UKL3 – Uridine kinase-like protein 3 in Arabidopsis thaliana

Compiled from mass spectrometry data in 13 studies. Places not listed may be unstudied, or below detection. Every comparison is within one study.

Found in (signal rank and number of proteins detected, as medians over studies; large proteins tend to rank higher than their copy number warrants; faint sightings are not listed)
root; no. 1500 of 4800 (5 studies, 1400 to 2900)
shoot; no. 2400 of 6000 (3 studies, 1700 to 2800)
seedling; no. 2500 of 6100 (5 studies, 1800 to 4500)
seed; no. 3400 of 7800 (1 study)

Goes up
carbon starvation vs control with carbon [Arabidopsis thaliana Col-0 plants]: 2.4× (n=4)
carbon starvation vs control with carbon, in atg5 knockout [Arabidopsis thaliana plants]: 3.1× (n=4)
carbon starvation vs control with carbon, in atg7 knockout [Arabidopsis thaliana plants]: 2.8× (n=4)
carbon starvation vs control with carbon, in atg8 nine-gene mutant [Arabidopsis thaliana plants]: 1.7× (n=4)

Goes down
72 h white light vs 0 h (etiolated) [whole seedlings of Arabidopsis thaliana Col-0 grown 3 days in the dark]: 7.2× (n=3)
nitrogen starvation vs control with nitrogen [Arabidopsis thaliana Col-0 plants]: 2.9× (n=4)
nitrogen starvation vs control with nitrogen, in atg7 knockout [Arabidopsis thaliana plants]: 2.9× (n=4)
nitrogen starvation vs control with nitrogen, in atg8 nine-gene mutant [Arabidopsis thaliana plants]: 2.5× (n=4)